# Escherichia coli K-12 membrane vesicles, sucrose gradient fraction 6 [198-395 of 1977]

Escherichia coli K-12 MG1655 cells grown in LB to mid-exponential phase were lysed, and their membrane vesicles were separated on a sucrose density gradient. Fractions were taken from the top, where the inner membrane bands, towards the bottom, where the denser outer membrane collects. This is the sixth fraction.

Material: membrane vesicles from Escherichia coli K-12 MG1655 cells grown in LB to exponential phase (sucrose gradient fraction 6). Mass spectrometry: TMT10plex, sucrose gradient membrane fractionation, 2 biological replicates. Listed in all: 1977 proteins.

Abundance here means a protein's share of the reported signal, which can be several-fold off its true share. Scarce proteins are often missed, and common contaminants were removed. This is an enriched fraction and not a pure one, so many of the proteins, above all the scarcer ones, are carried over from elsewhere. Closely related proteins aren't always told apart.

{"Rank": 198, "Symbol": "yrfF", "Description": "Putative membrane protein IgaA homolog", "Amount (%)": 0.13, "Known location": "cell inner membrane"}
{"Rank": 199, "Symbol": "rpsE", "Description": "Small ribosomal subunit protein uS5", "Amount (%)": 0.13, "Known location": ""}
{"Rank": 200, "Symbol": "rplF", "Description": "Large ribosomal subunit protein uL6", "Amount (%)": 0.13, "Known location": ""}
{"Rank": 201, "Symbol": "yajG", "Description": "Uncharacterized lipoprotein YajG", "Amount (%)": 0.13, "Known location": "cell membrane"}
{"Rank": 202, "Symbol": "tamA", "Description": "Translocation and assembly module subunit TamA", "Amount (%)": 0.13, "Known location": "cell outer membrane"}
{"Rank": 203, "Symbol": "minD", "Description": "Septum site-determining protein MinD", "Amount (%)": 0.13, "Known location": "cell inner membrane"}
{"Rank": 204, "Symbol": "uup", "Description": "ATP-binding protein Uup", "Amount (%)": 0.13, "Known location": "cytoplasm"}
{"Rank": 205, "Symbol": "ydiJ", "Description": "D-2-hydroxyglutarate dehydrogenase", "Amount (%)": 0.12, "Known location": ""}
{"Rank": 206, "Symbol": "pta", "Description": "Phosphate acetyltransferase", "Amount (%)": 0.12, "Known location": "cytoplasm"}
{"Rank": 207, "Symbol": "atpH", "Description": "ATP synthase subunit delta", "Amount (%)": 0.12, "Known location": "cell inner membrane"}
{"Rank": 208, "Symbol": "clpX", "Description": "ATP-dependent Clp protease ATP-binding subunit ClpX", "Amount (%)": 0.12, "Known location": ""}
{"Rank": 209, "Symbol": "recA", "Description": "Protein RecA", "Amount (%)": 0.12, "Known location": "cytoplasm"}
{"Rank": 210, "Symbol": "wecG", "Description": "UDP-N-acetyl-D-mannosaminuronic acid transferase", "Amount (%)": 0.12, "Known location": ""}
{"Rank": 211, "Symbol": "secF", "Description": "Protein translocase subunit SecF", "Amount (%)": 0.12, "Known location": "cell inner membrane"}
{"Rank": 212, "Symbol": "degP", "Description": "Periplasmic serine endoprotease DegP", "Amount (%)": 0.12, "Known location": "cell inner membrane"}
{"Rank": 213, "Symbol": "ygiM", "Description": "Uncharacterized protein YgiM", "Amount (%)": 0.12, "Known location": "membrane"}
{"Rank": 214, "Symbol": "mfd", "Description": "Transcription-repair-coupling factor", "Amount (%)": 0.12, "Known location": "cytoplasm"}
{"Rank": 215, "Symbol": "rplC", "Description": "Large ribosomal subunit protein uL3", "Amount (%)": 0.12, "Known location": ""}
{"Rank": 216, "Symbol": "dnaA", "Description": "Chromosomal replication initiator protein DnaA", "Amount (%)": 0.12, "Known location": "cytoplasm and nucleoid"}
{"Rank": 217, "Symbol": "rpsH", "Description": "Small ribosomal subunit protein uS8", "Amount (%)": 0.12, "Known location": ""}
{"Rank": 218, "Symbol": "nupC", "Description": "Nucleoside permease NupC", "Amount (%)": 0.11, "Known location": "cell inner membrane"}
{"Rank": 219, "Symbol": "waaS", "Description": "Lipopolysaccharide core biosynthesis protein WaaS", "Amount (%)": 0.11, "Known location": ""}
{"Rank": 220, "Symbol": "nusG", "Description": "Transcription termination/antitermination protein NusG", "Amount (%)": 0.11, "Known location": ""}
{"Rank": 221, "Symbol": "tsf", "Description": "Elongation factor Ts", "Amount (%)": 0.11, "Known location": "cytoplasm"}
{"Rank": 222, "Symbol": "aceA", "Description": "Isocitrate lyase", "Amount (%)": 0.11, "Known location": ""}
{"Rank": 223, "Symbol": "ftsK", "Description": "DNA translocase FtsK", "Amount (%)": 0.11, "Known location": "cell inner membrane"}
{"Rank": 224, "Symbol": "yibN", "Description": "Uncharacterized protein YibN", "Amount (%)": 0.11, "Known location": ""}
{"Rank": 225, "Symbol": "yhdP", "Description": "Intermembrane phospholipid transporter YhdP", "Amount (%)": 0.11, "Known location": "cell inner membrane"}
{"Rank": 226, "Symbol": "groEL", "Description": "Chaperonin GroEL", "Amount (%)": 0.11, "Known location": "cytoplasm"}
{"Rank": 227, "Symbol": "waaU", "Description": "Putative lipopolysaccharide heptosyltransferase 4", "Amount (%)": 0.11, "Known location": ""}
{"Rank": 228, "Symbol": "prc", "Description": "Tail-specific protease", "Amount (%)": 0.11, "Known location": "cell inner membrane"}
{"Rank": 229, "Symbol": "fadE", "Description": "Acyl-coenzyme A dehydrogenase", "Amount (%)": 0.11, "Known location": ""}
{"Rank": 230, "Symbol": "asmA", "Description": "Protein AsmA", "Amount (%)": 0.11, "Known location": "cell inner membrane"}
{"Rank": 231, "Symbol": "oppC", "Description": "Oligopeptide transport system permease protein OppC", "Amount (%)": 0.11, "Known location": "cell inner membrane"}
{"Rank": 232, "Symbol": "hemX", "Description": "Protein HemX", "Amount (%)": 0.11, "Known location": "cell inner membrane"}
{"Rank": 233, "Symbol": "glpK", "Description": "Glycerol kinase", "Amount (%)": 0.11, "Known location": ""}
{"Rank": 234, "Symbol": "dacB", "Description": "D-alanyl-D-alanine carboxypeptidase DacB", "Amount (%)": 0.11, "Known location": "periplasm"}
{"Rank": 235, "Symbol": "ybhG", "Description": "UPF0194 membrane protein YbhG", "Amount (%)": 0.11, "Known location": "periplasm"}
{"Rank": 236, "Symbol": "speA", "Description": "Biosynthetic arginine decarboxylase", "Amount (%)": 0.11, "Known location": "periplasm"}
{"Rank": 237, "Symbol": "rmuC", "Description": "DNA recombination protein RmuC", "Amount (%)": 0.11, "Known location": ""}
{"Rank": 238, "Symbol": "hemY", "Description": "Protein HemY", "Amount (%)": 0.11, "Known location": "cell inner membrane"}
{"Rank": 239, "Symbol": "ftsE", "Description": "Cell division ATP-binding protein FtsE", "Amount (%)": 0.11, "Known location": "cell inner membrane"}
{"Rank": 240, "Symbol": "deaD", "Description": "ATP-dependent RNA helicase DeaD", "Amount (%)": 0.11, "Known location": "cytoplasm"}
{"Rank": 241, "Symbol": "borD", "Description": "Prophage lipoprotein Bor homolog", "Amount (%)": 0.11, "Known location": "cell membrane"}
{"Rank": 242, "Symbol": "fiu", "Description": "Catecholate siderophore receptor Fiu", "Amount (%)": 0.11, "Known location": "cell outer membrane"}
{"Rank": 243, "Symbol": "lolC", "Description": "Lipoprotein-releasing system transmembrane protein LolC", "Amount (%)": 0.11, "Known location": "cell inner membrane"}
{"Rank": 244, "Symbol": "tdcB", "Description": "L-threonine dehydratase catabolic TdcB", "Amount (%)": 0.11, "Known location": ""}
{"Rank": 245, "Symbol": "feoB", "Description": "Fe(2+) transporter FeoB", "Amount (%)": 0.11, "Known location": "cell inner membrane"}
{"Rank": 246, "Symbol": "envC", "Description": "Murein hydrolase activator EnvC", "Amount (%)": 0.1, "Known location": "periplasm"}
{"Rank": 247, "Symbol": "rplS", "Description": "Large ribosomal subunit protein bL19", "Amount (%)": 0.1, "Known location": ""}
{"Rank": 248, "Symbol": "djlA", "Description": "Co-chaperone protein DjlA", "Amount (%)": 0.1, "Known location": "cell inner membrane"}
{"Rank": 249, "Symbol": "atpB", "Description": "ATP synthase subunit a", "Amount (%)": 0.1, "Known location": "cell inner membrane"}
{"Rank": 250, "Symbol": "crp", "Description": "DNA-binding transcriptional dual regulator CRP", "Amount (%)": 0.1, "Known location": ""}
{"Rank": 251, "Symbol": "rsxC", "Description": "Ion-translocating oxidoreductase complex subunit C", "Amount (%)": 0.1, "Known location": "cell inner membrane"}
{"Rank": 252, "Symbol": "ftsX", "Description": "Cell division protein FtsX", "Amount (%)": 0.1, "Known location": "cell inner membrane"}
{"Rank": 253, "Symbol": "rplB", "Description": "Large ribosomal subunit protein uL2", "Amount (%)": 0.1, "Known location": ""}
{"Rank": 254, "Symbol": "mdtF", "Description": "Multidrug resistance protein MdtF", "Amount (%)": 0.1, "Known location": "cell inner membrane"}
{"Rank": 255, "Symbol": "rplK", "Description": "Large ribosomal subunit protein uL11", "Amount (%)": 0.1, "Known location": ""}
{"Rank": 256, "Symbol": "nirB", "Description": "Nitrite reductase (NADH) large subunit", "Amount (%)": 0.1, "Known location": ""}
{"Rank": 257, "Symbol": "pepA", "Description": "Cytosol aminopeptidase", "Amount (%)": 0.1, "Known location": ""}
{"Rank": 258, "Symbol": "ybiT", "Description": "Probable ATP-binding protein YbiT", "Amount (%)": 0.1, "Known location": ""}
{"Rank": 259, "Symbol": "skp", "Description": "Chaperone protein Skp", "Amount (%)": 0.1, "Known location": "periplasm"}
{"Rank": 260, "Symbol": "macA", "Description": "Macrolide export protein MacA", "Amount (%)": 0.1, "Known location": "cell inner membrane"}
{"Rank": 261, "Symbol": "srlE", "Description": "PTS system glucitol/sorbitol-specific EIIB component", "Amount (%)": 0.1, "Known location": "cell inner membrane"}
{"Rank": 262, "Symbol": "hldE", "Description": "Bifunctional protein HldE", "Amount (%)": 0.1, "Known location": ""}
{"Rank": 263, "Symbol": "tolQ", "Description": "Tol-Pal system protein TolQ", "Amount (%)": 0.1, "Known location": "cell inner membrane"}
{"Rank": 264, "Symbol": "fruK", "Description": "1-phosphofructokinase", "Amount (%)": 0.1, "Known location": ""}
{"Rank": 265, "Symbol": "rpsI", "Description": "Small ribosomal subunit protein uS9", "Amount (%)": 0.1, "Known location": ""}
{"Rank": 266, "Symbol": "thrA", "Description": "Bifunctional aspartokinase/homoserine dehydrogenase 1", "Amount (%)": 0.099, "Known location": ""}
{"Rank": 267, "Symbol": "mscS", "Description": "Small-conductance mechanosensitive channel", "Amount (%)": 0.098, "Known location": "cell inner membrane"}
{"Rank": 268, "Symbol": "yghJ", "Description": "Putative lipoprotein AcfD homolog", "Amount (%)": 0.098, "Known location": "cell inner membrane"}
{"Rank": 269, "Symbol": "rcsB", "Description": "Transcriptional regulatory protein RcsB", "Amount (%)": 0.097, "Known location": ""}
{"Rank": 270, "Symbol": "dadA", "Description": "D-amino acid dehydrogenase", "Amount (%)": 0.097, "Known location": "cell inner membrane"}
{"Rank": 271, "Symbol": "ydgH", "Description": "Protein YdgH", "Amount (%)": 0.097, "Known location": ""}
{"Rank": 272, "Symbol": "yfdI", "Description": "Uncharacterized protein YfdI", "Amount (%)": 0.097, "Known location": "cell membrane"}
{"Rank": 273, "Symbol": "yhgF", "Description": "Protein YhgF", "Amount (%)": 0.096, "Known location": ""}
{"Rank": 274, "Symbol": "rpsM", "Description": "Small ribosomal subunit protein uS13", "Amount (%)": 0.096, "Known location": ""}
{"Rank": 275, "Symbol": "waaO", "Description": "Lipopolysaccharide glucosyltransferase WaaO", "Amount (%)": 0.096, "Known location": ""}
{"Rank": 276, "Symbol": "rplI", "Description": "Large ribosomal subunit protein bL9", "Amount (%)": 0.096, "Known location": ""}
{"Rank": 277, "Symbol": "pnp", "Description": "Polyribonucleotide nucleotidyltransferase", "Amount (%)": 0.096, "Known location": "cytoplasm"}
{"Rank": 278, "Symbol": "rplU", "Description": "Large ribosomal subunit protein bL21", "Amount (%)": 0.095, "Known location": ""}
{"Rank": 279, "Symbol": "waaJ", "Description": "Lipopolysaccharide 1,2-glucosyltransferase", "Amount (%)": 0.095, "Known location": "cell inner membrane"}
{"Rank": 280, "Symbol": "ybdG", "Description": "Mechanosensing system component YbdG", "Amount (%)": 0.095, "Known location": "cell inner membrane"}
{"Rank": 281, "Symbol": "yicH", "Description": "AsmA family protein YicH", "Amount (%)": 0.095, "Known location": "cell inner membrane"}
{"Rank": 282, "Symbol": "oppB", "Description": "Oligopeptide transport system permease protein OppB", "Amount (%)": 0.094, "Known location": "cell inner membrane"}
{"Rank": 283, "Symbol": "fliF", "Description": "Flagellar M-ring protein", "Amount (%)": 0.094, "Known location": "cell inner membrane and bacterial flagellum basal body"}
{"Rank": 284, "Symbol": "ybjX", "Description": "Uncharacterized protein YbjX", "Amount (%)": 0.094, "Known location": ""}
{"Rank": 285, "Symbol": "nanT", "Description": "Sialic acid transporter NanT", "Amount (%)": 0.094, "Known location": "cell inner membrane"}
{"Rank": 286, "Symbol": "mipA", "Description": "MltA-interacting protein", "Amount (%)": 0.094, "Known location": "cell outer membrane"}
{"Rank": 287, "Symbol": "mlaA", "Description": "Intermembrane phospholipid transport system lipoprotein MlaA", "Amount (%)": 0.094, "Known location": "cell outer membrane"}
{"Rank": 288, "Symbol": "rplN", "Description": "Large ribosomal subunit protein uL14", "Amount (%)": 0.093, "Known location": ""}
{"Rank": 289, "Symbol": "malF", "Description": "Maltose/maltodextrin transport system permease protein MalF", "Amount (%)": 0.093, "Known location": "cell inner membrane"}
{"Rank": 290, "Symbol": "glpA", "Description": "Anaerobic glycerol-3-phosphate dehydrogenase subunit A", "Amount (%)": 0.093, "Known location": "cell inner membrane"}
{"Rank": 291, "Symbol": "rpsO", "Description": "Small ribosomal subunit protein uS15", "Amount (%)": 0.093, "Known location": ""}
{"Rank": 292, "Symbol": "eno", "Description": "Enolase", "Amount (%)": 0.092, "Known location": "cytoplasm and cytoskeleton"}
{"Rank": 293, "Symbol": "clsA", "Description": "Cardiolipin synthase A", "Amount (%)": 0.092, "Known location": "cell inner membrane"}
{"Rank": 294, "Symbol": "ubiB", "Description": "Probable protein kinase UbiB", "Amount (%)": 0.091, "Known location": "cell inner membrane"}
{"Rank": 295, "Symbol": "hslU", "Description": "ATP-dependent protease ATPase subunit HslU", "Amount (%)": 0.091, "Known location": "cytoplasm"}
{"Rank": 296, "Symbol": "qmcA", "Description": "Protein QmcA", "Amount (%)": 0.091, "Known location": "cell inner membrane"}
{"Rank": 297, "Symbol": "gatY", "Description": "D-tagatose-1,6-bisphosphate aldolase subunit GatY", "Amount (%)": 0.091, "Known location": ""}
{"Rank": 298, "Symbol": "tatB", "Description": "Sec-independent protein translocase protein TatB", "Amount (%)": 0.091, "Known location": "cell inner membrane"}
{"Rank": 299, "Symbol": "mltA", "Description": "Membrane-bound lytic murein transglycosylase A", "Amount (%)": 0.09, "Known location": "cell outer membrane"}
{"Rank": 300, "Symbol": "thrS", "Description": "Threonine--tRNA ligase", "Amount (%)": 0.09, "Known location": "cytoplasm"}
{"Rank": 301, "Symbol": "wbbJ", "Description": "Putative lipopolysaccharide biosynthesis O-acetyl transferase WbbJ", "Amount (%)": 0.09, "Known location": ""}
{"Rank": 302, "Symbol": "putA", "Description": "Bifunctional protein PutA", "Amount (%)": 0.089, "Known location": ""}
{"Rank": 303, "Symbol": "pssA", "Description": "CDP-diacylglycerol--serine O-phosphatidyltransferase PssA", "Amount (%)": 0.088, "Known location": "cytoplasm and cell inner membrane"}
{"Rank": 304, "Symbol": "fabG", "Description": "3-oxoacyl-[acyl-carrier-protein] reductase FabG", "Amount (%)": 0.088, "Known location": ""}
{"Rank": 305, "Symbol": "asnS", "Description": "Asparagine--tRNA ligase", "Amount (%)": 0.088, "Known location": "cytoplasm"}
{"Rank": 306, "Symbol": "proB", "Description": "Glutamate 5-kinase", "Amount (%)": 0.088, "Known location": "cytoplasm"}
{"Rank": 307, "Symbol": "rcsC", "Description": "Sensor histidine kinase RcsC", "Amount (%)": 0.088, "Known location": "cell inner membrane"}
{"Rank": 308, "Symbol": "fadJ", "Description": "Fatty acid oxidation complex subunit alpha", "Amount (%)": 0.088, "Known location": "cytoplasm"}
{"Rank": 309, "Symbol": "cydB", "Description": "Cytochrome bd-I ubiquinol oxidase subunit 2", "Amount (%)": 0.087, "Known location": "cell inner membrane"}
{"Rank": 310, "Symbol": "waaC", "Description": "Lipopolysaccharide heptosyltransferase 1", "Amount (%)": 0.087, "Known location": "cell inner membrane"}
{"Rank": 311, "Symbol": "polA", "Description": "DNA polymerase I", "Amount (%)": 0.087, "Known location": ""}
{"Rank": 312, "Symbol": "rseP", "Description": "Regulator of sigma-E protease RseP", "Amount (%)": 0.086, "Known location": "cell inner membrane"}
{"Rank": 313, "Symbol": "gyrA", "Description": "DNA gyrase subunit A", "Amount (%)": 0.086, "Known location": "cytoplasm"}
{"Rank": 314, "Symbol": "proP", "Description": "Proline/betaine transporter", "Amount (%)": 0.085, "Known location": "cell inner membrane"}
{"Rank": 315, "Symbol": "parE", "Description": "DNA topoisomerase 4 subunit B", "Amount (%)": 0.085, "Known location": ""}
{"Rank": 316, "Symbol": "ycbZ", "Description": "Putative Lon protease homolog", "Amount (%)": 0.085, "Known location": ""}
{"Rank": 317, "Symbol": "psd", "Description": "Phosphatidylserine decarboxylase proenzyme", "Amount (%)": 0.085, "Known location": "cell membrane"}
{"Rank": 318, "Symbol": "glnQ", "Description": "Glutamine transport ATP-binding protein GlnQ", "Amount (%)": 0.085, "Known location": "cell inner membrane"}
{"Rank": 319, "Symbol": "cydC", "Description": "Glutathione/L-cysteine transport system ATP-binding/permease protein CydC", "Amount (%)": 0.085, "Known location": "cell inner membrane"}
{"Rank": 320, "Symbol": "waaZ", "Description": "Probable 3-deoxy-manno-octulosonic acid transferase", "Amount (%)": 0.084, "Known location": "cytoplasm"}
{"Rank": 321, "Symbol": "cdh", "Description": "CDP-diacylglycerol pyrophosphatase", "Amount (%)": 0.084, "Known location": "cell inner membrane"}
{"Rank": 322, "Symbol": "yedD", "Description": "Uncharacterized lipoprotein YedD", "Amount (%)": 0.084, "Known location": "cell membrane"}
{"Rank": 323, "Symbol": "rbfA", "Description": "30S ribosome-binding factor", "Amount (%)": 0.083, "Known location": "cytoplasm"}
{"Rank": 324, "Symbol": "murG", "Description": "UDP-N-acetylglucosamine--N-acetylmuramyl-(pentapeptide) pyrophosphoryl-undecaprenol N-acetylglucosamine transferase", "Amount (%)": 0.083, "Known location": "cell inner membrane"}
{"Rank": 325, "Symbol": "gapA", "Description": "Glyceraldehyde-3-phosphate dehydrogenase A", "Amount (%)": 0.083, "Known location": "cytoplasm"}
{"Rank": 326, "Symbol": "waaA", "Description": "3-deoxy-D-manno-octulosonic acid transferase", "Amount (%)": 0.083, "Known location": "cell inner membrane"}
{"Rank": 327, "Symbol": "dnaJ", "Description": "Chaperone protein DnaJ", "Amount (%)": 0.083, "Known location": "cytoplasm"}
{"Rank": 328, "Symbol": "lptB", "Description": "Lipopolysaccharide export system ATP-binding protein LptB", "Amount (%)": 0.082, "Known location": "cytoplasm and cell inner membrane"}
{"Rank": 329, "Symbol": "ubiE", "Description": "Ubiquinone/menaquinone biosynthesis C-methyltransferase UbiE", "Amount (%)": 0.082, "Known location": "cytoplasm"}
{"Rank": 330, "Symbol": "yfdH", "Description": "Prophage bactoprenol glucosyl transferase homolog", "Amount (%)": 0.081, "Known location": "cell inner membrane"}
{"Rank": 331, "Symbol": "nfrA", "Description": "Bacteriophage adsorption protein A", "Amount (%)": 0.081, "Known location": "cell outer membrane"}
{"Rank": 332, "Symbol": "narX", "Description": "Nitrate/nitrite sensor protein NarX", "Amount (%)": 0.081, "Known location": "cell inner membrane"}
{"Rank": 333, "Symbol": "accA", "Description": "Acetyl-coenzyme A carboxylase carboxyl transferase subunit alpha", "Amount (%)": 0.081, "Known location": "cytoplasm"}
{"Rank": 334, "Symbol": "galU", "Description": "UTP--glucose-1-phosphate uridylyltransferase", "Amount (%)": 0.081, "Known location": ""}
{"Rank": 335, "Symbol": "tatA", "Description": "Sec-independent protein translocase protein TatA", "Amount (%)": 0.081, "Known location": "cell inner membrane"}
{"Rank": 336, "Symbol": "malP", "Description": "Maltodextrin phosphorylase", "Amount (%)": 0.08, "Known location": ""}
{"Rank": 337, "Symbol": "macB", "Description": "Macrolide export ATP-binding/permease protein MacB", "Amount (%)": 0.08, "Known location": "cell inner membrane"}
{"Rank": 338, "Symbol": "malT", "Description": "HTH-type transcriptional regulator MalT", "Amount (%)": 0.08, "Known location": ""}
{"Rank": 339, "Symbol": "metK", "Description": "S-adenosylmethionine synthase", "Amount (%)": 0.08, "Known location": "cytoplasm"}
{"Rank": 340, "Symbol": "lolD", "Description": "Lipoprotein-releasing system ATP-binding protein LolD", "Amount (%)": 0.08, "Known location": "cell inner membrane"}
{"Rank": 341, "Symbol": "dtpA", "Description": "Dipeptide and tripeptide permease A", "Amount (%)": 0.079, "Known location": "cell inner membrane"}
{"Rank": 342, "Symbol": "mdoG", "Description": "Glucans biosynthesis protein G", "Amount (%)": 0.079, "Known location": "periplasm"}
{"Rank": 343, "Symbol": "gpmI", "Description": "2,3-bisphosphoglycerate-independent phosphoglycerate mutase", "Amount (%)": 0.079, "Known location": ""}
{"Rank": 344, "Symbol": "nrdB", "Description": "Ribonucleoside-diphosphate reductase 1 subunit beta", "Amount (%)": 0.079, "Known location": ""}
{"Rank": 345, "Symbol": "glpC", "Description": "Anaerobic glycerol-3-phosphate dehydrogenase subunit C", "Amount (%)": 0.078, "Known location": "cell inner membrane"}
{"Rank": 346, "Symbol": "ybaL", "Description": "Putative cation/proton antiporter YbaL", "Amount (%)": 0.078, "Known location": "cell inner membrane"}
{"Rank": 347, "Symbol": "nanC", "Description": "N-acetylneuraminic acid outer membrane channel protein NanC", "Amount (%)": 0.078, "Known location": "cell outer membrane"}
{"Rank": 348, "Symbol": "gatC", "Description": "PTS system galactitol-specific EIIC component", "Amount (%)": 0.078, "Known location": "cell inner membrane"}
{"Rank": 349, "Symbol": "iscS", "Description": "Cysteine desulfurase IscS", "Amount (%)": 0.077, "Known location": "cytoplasm"}
{"Rank": 350, "Symbol": "icd", "Description": "Isocitrate dehydrogenase [NADP]", "Amount (%)": 0.077, "Known location": ""}
{"Rank": 351, "Symbol": "lhgD", "Description": "L-2-hydroxyglutarate dehydrogenase", "Amount (%)": 0.077, "Known location": "cell inner membrane"}
{"Rank": 352, "Symbol": "lysS", "Description": "Lysine--tRNA ligase", "Amount (%)": 0.077, "Known location": "cytoplasm"}
{"Rank": 353, "Symbol": "asnA", "Description": "Aspartate--ammonia ligase", "Amount (%)": 0.077, "Known location": "cytoplasm"}
{"Rank": 354, "Symbol": "yaiW", "Description": "Uncharacterized protein YaiW", "Amount (%)": 0.076, "Known location": ""}
{"Rank": 355, "Symbol": "ubiA", "Description": "4-hydroxybenzoate octaprenyltransferase", "Amount (%)": 0.076, "Known location": "cell inner membrane"}
{"Rank": 356, "Symbol": "proS", "Description": "Proline--tRNA ligase", "Amount (%)": 0.076, "Known location": "cytoplasm"}
{"Rank": 357, "Symbol": "dppD", "Description": "Dipeptide transport ATP-binding protein DppD", "Amount (%)": 0.075, "Known location": "cell inner membrane"}
{"Rank": 358, "Symbol": "ptsP", "Description": "Phosphoenolpyruvate-dependent phosphotransferase system", "Amount (%)": 0.075, "Known location": "cytoplasm"}
{"Rank": 359, "Symbol": "cirA", "Description": "Colicin I receptor", "Amount (%)": 0.075, "Known location": "cell outer membrane"}
{"Rank": 360, "Symbol": "corA", "Description": "Magnesium transport protein CorA", "Amount (%)": 0.075, "Known location": "cell inner membrane"}
{"Rank": 361, "Symbol": "zwf", "Description": "Glucose-6-phosphate 1-dehydrogenase", "Amount (%)": 0.075, "Known location": ""}
{"Rank": 362, "Symbol": "rplP", "Description": "Large ribosomal subunit protein uL16", "Amount (%)": 0.074, "Known location": ""}
{"Rank": 363, "Symbol": "suhB", "Description": "Nus factor SuhB", "Amount (%)": 0.074, "Known location": "cytoplasm"}
{"Rank": 364, "Symbol": "dedD", "Description": "Cell division protein DedD", "Amount (%)": 0.074, "Known location": "cell inner membrane"}
{"Rank": 365, "Symbol": "dsdX", "Description": "D-serine transporter DsdX", "Amount (%)": 0.073, "Known location": "cell inner membrane"}
{"Rank": 366, "Symbol": "mlaD", "Description": "Intermembrane phospholipid transport system binding protein MlaD", "Amount (%)": 0.073, "Known location": "cell inner membrane"}
{"Rank": 367, "Symbol": "ybjL", "Description": "Putative transport protein YbjL", "Amount (%)": 0.073, "Known location": "cell membrane"}
{"Rank": 368, "Symbol": "cadC", "Description": "Transcriptional activator CadC", "Amount (%)": 0.073, "Known location": "cell inner membrane"}
{"Rank": 369, "Symbol": "hisS", "Description": "Histidine--tRNA ligase", "Amount (%)": 0.073, "Known location": "cytoplasm"}
{"Rank": 370, "Symbol": "barA", "Description": "Signal transduction histidine-protein kinase BarA", "Amount (%)": 0.073, "Known location": "cell inner membrane"}
{"Rank": 371, "Symbol": "yojI", "Description": "ABC transporter ATP-binding/permease protein YojI", "Amount (%)": 0.073, "Known location": "cell inner membrane"}
{"Rank": 372, "Symbol": "htrL", "Description": "Protein HtrL", "Amount (%)": 0.073, "Known location": ""}
{"Rank": 373, "Symbol": "waaQ", "Description": "Lipopolysaccharide heptosyltransferase 3", "Amount (%)": 0.073, "Known location": ""}
{"Rank": 374, "Symbol": "nlpD", "Description": "Murein hydrolase activator NlpD", "Amount (%)": 0.072, "Known location": "cell inner membrane"}
{"Rank": 375, "Symbol": "atpC", "Description": "ATP synthase epsilon chain", "Amount (%)": 0.072, "Known location": "cell inner membrane"}
{"Rank": 376, "Symbol": "blc", "Description": "Outer membrane lipoprotein Blc", "Amount (%)": 0.072, "Known location": "cell outer membrane"}
{"Rank": 377, "Symbol": "pheT", "Description": "Phenylalanine--tRNA ligase beta subunit", "Amount (%)": 0.072, "Known location": "cytoplasm"}
{"Rank": 378, "Symbol": "mlaF", "Description": "Intermembrane phospholipid transport system ATP-binding protein MlaF", "Amount (%)": 0.072, "Known location": "cell inner membrane"}
{"Rank": 379, "Symbol": "rplY", "Description": "Large ribosomal subunit protein bL25", "Amount (%)": 0.072, "Known location": ""}
{"Rank": 380, "Symbol": "elaB", "Description": "Protein ElaB", "Amount (%)": 0.072, "Known location": "cell inner membrane"}
{"Rank": 381, "Symbol": "accD", "Description": "Acetyl-coenzyme A carboxylase carboxyl transferase subunit beta", "Amount (%)": 0.072, "Known location": "cytoplasm"}
{"Rank": 382, "Symbol": "lipA", "Description": "Lipoyl synthase", "Amount (%)": 0.071, "Known location": "cytoplasm"}
{"Rank": 383, "Symbol": "mscL", "Description": "Large-conductance mechanosensitive channel", "Amount (%)": 0.071, "Known location": "cell inner membrane"}
{"Rank": 384, "Symbol": "plaP", "Description": "Low-affinity putrescine importer PlaP", "Amount (%)": 0.071, "Known location": "cell inner membrane"}
{"Rank": 385, "Symbol": "csrD", "Description": "RNase E specificity factor CsrD", "Amount (%)": 0.07, "Known location": "cell membrane"}
{"Rank": 386, "Symbol": "yeaG", "Description": "Serine/threonine kinase YeaG", "Amount (%)": 0.07, "Known location": "cytoplasm"}
{"Rank": 387, "Symbol": "ispG", "Description": "4-hydroxy-3-methylbut-2-en-1-yl diphosphate synthase (flavodoxin)", "Amount (%)": 0.07, "Known location": ""}
{"Rank": 388, "Symbol": "dctA", "Description": "Aerobic C4-dicarboxylate transport protein", "Amount (%)": 0.069, "Known location": "cell inner membrane"}
{"Rank": 389, "Symbol": "frdC", "Description": "Fumarate reductase subunit C", "Amount (%)": 0.069, "Known location": "cell inner membrane"}
{"Rank": 390, "Symbol": "rplW", "Description": "Large ribosomal subunit protein uL23", "Amount (%)": 0.069, "Known location": ""}
{"Rank": 391, "Symbol": "guaA", "Description": "GMP synthase [glutamine-hydrolyzing]", "Amount (%)": 0.068, "Known location": ""}
{"Rank": 392, "Symbol": "rcsF", "Description": "Outer membrane lipoprotein RcsF", "Amount (%)": 0.068, "Known location": "cell outer membrane"}
{"Rank": 393, "Symbol": "metG", "Description": "Methionine--tRNA ligase", "Amount (%)": 0.068, "Known location": "cytoplasm"}
{"Rank": 394, "Symbol": "sthA", "Description": "Soluble pyridine nucleotide transhydrogenase", "Amount (%)": 0.068, "Known location": "cytoplasm"}
{"Rank": 395, "Symbol": "waaY", "Description": "Lipopolysaccharide core heptose(II) kinase WaaY", "Amount (%)": 0.068, "Known location": ""}